Title: Bacillus subtilis Biotin carboxylase 1 (accC1)

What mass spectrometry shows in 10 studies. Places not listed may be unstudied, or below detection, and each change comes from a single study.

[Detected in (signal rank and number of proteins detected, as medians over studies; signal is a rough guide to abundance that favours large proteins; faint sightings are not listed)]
- cultured cells; #210 of 1700 (7 studies, 150 to 570)
- pellicle biofilm; #280 of 2500 (1 study)
- spores and germinating cells; #310 of 1500 (1 study)
- spores; #320 of 1300 (1 study)

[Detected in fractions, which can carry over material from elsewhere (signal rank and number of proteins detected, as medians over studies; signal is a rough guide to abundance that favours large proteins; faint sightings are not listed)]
- cultured cells, soluble fraction; #270 of 1700 (1 study)

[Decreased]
- 3% ethanol (60 min) vs untreated, in stressosome deletion strain, in Bacillus subtilis PY79 cells with clean deletion of rsbRA-rsbS and all other stressosome components: 1.8-fold (n=3)
- 3% ethanol (60 min) vs untreated, in rsbRA/rsbS stop-codon strain, in Bacillus subtilis PY79 cells with stop codons in rsbRA and rsbS and deletion of other stressosome components: 1.7-fold (n=3)